# Mouse skin after incision compared with sham-operated skin

In this mouse model of postsurgical pain, an incision was made in the skin and the tissue was compared with skin from sham-operated controls. Wounding causes bleeding, clot formation and leakage of plasma into the tissue, followed by recruitment of immune cells.

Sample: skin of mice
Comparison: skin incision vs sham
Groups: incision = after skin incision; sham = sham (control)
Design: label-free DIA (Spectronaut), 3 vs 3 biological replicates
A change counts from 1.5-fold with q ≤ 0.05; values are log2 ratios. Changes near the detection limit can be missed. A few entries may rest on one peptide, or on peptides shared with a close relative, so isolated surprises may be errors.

Of 1866 proteins compared, 129 were higher and 34 lower in “incision” than in “sham”.

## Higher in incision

| Gene name | Log2 fold change |
| --- | --- |
| Fgb | +4.3 |
| Fgg | +4.3 |
| S100a9 | +3.8 |
| Fga | +3.8 |
| Vtn | +3.5 |
| F2 | +2.6 |
| Fn1 | +2.5 |
| Plg | +2.5 |
| Coro1a | +2.5 |
| Apoh | +2.4 |
| Ighm | +2.4 |
| Lsp1 | +2.4 |
| Clu | +2.3 |
| Serpinf2 | +2.3 |
| C3 | +2.2 |
| Itih1 | +2.1 |
| C8a | +2.0 |
| Itih2 | +2.0 |
| C4b | +2.0 |
| Cfh | +2.0 |
| C9 | +2.0 |
| Hrg | +1.9 |
| Fermt3 | +1.9 |
| Itih4 | +1.9 |
| C8b | +1.9 |
| Igkc | +1.8 |
| Arhgdib | +1.8 |
| Mug1 | +1.7 |
| Serpina3n | +1.7 |
| Itih3 | +1.7 |
| Lcp1 | +1.7 |
| Apoe | +1.7 |
| Ahsg | +1.6 |
| Anxa3 | +1.6 |
| Gm20547 | +1.6 |
| P01644 | +1.6 |
| Serpina1e | +1.6 |
| Azgp1 | +1.6 |
| Pzp | +1.6 |
| Gc | +1.5 |
| Cyrib | +1.5 |
| Hpx | +1.5 |
| Serpina3m | +1.5 |
| Egfr | +1.5 |
| Tf | +1.5 |
| Inhca | +1.5 |
| Serpina3k | +1.5 |
| Serpina1a | +1.4 |
| Serpind1 | +1.4 |
| Tnc | +1.4 |
| Serpina1d | +1.4 |
| Fetub | +1.4 |
| Kng1 | +1.4 |
| Ces1c | +1.4 |
| Alb | +1.4 |
| Serpinc1 | +1.4 |
| Serpina1b | +1.4 |
| Cp | +1.4 |
| Srsf7 | +1.4 |
| Pygl | +1.3 |
| Cacnb2 | +1.3 |
| Cotl1 | +1.3 |
| H2-D1 | +1.3 |
| Ttr | +1.3 |
| Serpinb1a | +1.3 |
| Stfa1 | +1.3 |
| Apoa4 | +1.3 |
| Stom | +1.3 |
| Rhog | +1.2 |
| Lbr | +1.2 |
| Ptpn6 | +1.2 |
| Apoa1 | +1.2 |
| Plcg2 | +1.2 |
| Qsox1 | +1.2 |
| Ighg1 | +1.2 |
| Septin2 | +1.1 |
| Serping1 | +1.1 |
| Gsr | +1.1 |
| Cd44 | +1.1 |
| Vasp | +1.0 |
| Plch1 | +1.0 |
| Cpne3 | +1.0 |
| Pgd | +1.0 |
| Arpc1b | +1.0 |
| H1-2 | +1.0 |
| Src | +0.9 |
| Hmgb2 | +0.9 |
| Lrrfip1 | +0.9 |
| Kpna2 | +0.9 |
| Tln1 | +0.9 |
| H1-3 | +0.8 |
| Rnpep | +0.8 |
| Svil | +0.8 |
| Myh9 | +0.8 |
| B2m | +0.8 |
| Gda | +0.8 |
| Flot2 | +0.8 |
| Ostf1 | +0.8 |
| Anxa11 | +0.8 |
| H1-1 | +0.8 |
| Myh10 | +0.8 |
| Nifk | +0.8 |
| Gnai2 | +0.8 |
| Arpc5 | +0.8 |
| Gpld1 | +0.8 |
| Top1 | +0.8 |
| Pfn1 | +0.8 |
| H3-5/H3-3a | +0.7 |
| Cpne1 | +0.7 |
| Samhd1 | +0.7 |
| Anxa1 | +0.7 |
| Actn1 | +0.7 |
| Metap2 | +0.7 |
| Capza1 | +0.7 |
| H2bc7/H2bc3/H2bc12/… | +0.7 |
| Cap1 | +0.7 |
| Msn | +0.7 |
| Sun2 | +0.7 |
| Efhd2 | +0.7 |
| Hsd17b11 | +0.7 |
| Arhgef1 | +0.7 |
| Flna | +0.6 |
| Hsp90aa1 | +0.6 |
| Actr2 | +0.6 |
| Myl12b | +0.6 |
| Coro7 | +0.6 |
| Lta4h | +0.6 |
| Mlec | +0.6 |
| Mfsd10 | +0.6 |

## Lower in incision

| Gene name | Log2 fold change |
| --- | --- |
| Inmt | -1.9 |
| Fabp4 | -1.2 |
| Mcpt4 | -1.1 |
| RTRAF | -1.1 |
| Ndufa4 | -1.0 |
| Adh1 | -1.0 |
| Prph | -1.0 |
| Abhd14b | -0.9 |
| Gsta1 | -0.9 |
| Nefl | -0.9 |
| Cpa3 | -0.9 |
| Lgals3 | -0.9 |
| Pgls | -0.8 |
| Atp5pd | -0.8 |
| Clic3 | -0.8 |
| Nefm | -0.8 |
| Spr | -0.8 |
| Ndufa13 | -0.8 |
| Ddt | -0.8 |
| Prxl2b | -0.8 |
| Cbr2 | -0.8 |
| Atp5pb | -0.8 |
| Cirbp | -0.7 |
| Rab5a | -0.7 |
| Cops7a | -0.7 |
| Selenbp1 | -0.7 |
| Tubb3 | -0.7 |
| Gstp1 | -0.7 |
| Tuft1 | -0.7 |
| Hebp2 | -0.7 |
| Nutf2 | -0.6 |
| Entpd2 | -0.6 |
| Gstm2 | -0.6 |
| Nccrp1 | -0.6 |

Most increased proteins are plasma components: fibrinogen chains, prothrombin, plasminogen, vitronectin, fibronectin, complement factors and inter-alpha-trypsin inhibitor heavy chains. This pattern is consistent with a fibrin clot and exudate at the wound, while S100a9, coronin-1A and Lsp1 indicate infiltrating leukocytes. Decreases in neurofilament proteins, peripherin, mast cell proteases and mitochondrial subunits may partly reflect dilution of resident tissue by this influx rather than loss of those cells.